== Proteome of evolved strong biofilm-producing Listeria monocytogenes EGD-e variants compared with the ancestral strain ==

Strains of Listeria monocytogenes EGD-e that form stronger biofilms, with altered surface hydrophobicity and attachment, were obtained by evolving the ancestral strain. Evolved and ancestral cells were grown side by side in brain heart infusion broth at 30 °C for 18 hours and their whole-cell proteomes compared by label-free mass spectrometry. The aim was to find protein changes that could explain the new phenotype.

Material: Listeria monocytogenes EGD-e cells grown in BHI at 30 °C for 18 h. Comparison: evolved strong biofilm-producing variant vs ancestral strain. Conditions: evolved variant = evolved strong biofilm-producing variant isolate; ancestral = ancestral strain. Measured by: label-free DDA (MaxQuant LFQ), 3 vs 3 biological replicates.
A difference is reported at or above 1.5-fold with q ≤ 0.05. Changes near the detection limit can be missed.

Of 475 proteins tested, 1 was higher and 1 lower in “evolved variant” than in “ancestral”.

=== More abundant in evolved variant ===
- lmo0047 – Lmo0047 protein: 1.9x, 3/3 agree, q=0.04

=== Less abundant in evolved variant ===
- lmo2114 – Lmo2114 protein: 11x, 2/2 agree, q=0.04

Two proteins pass the test for change between the evolved and ancestral cells: Lmo2114 is about tenfold lower and Lmo0047 about twofold higher in the evolved variants. A strong, isolated drop in a single protein like Lmo2114 could reflect a mutation acquired during evolution, but the data alone cannot show that.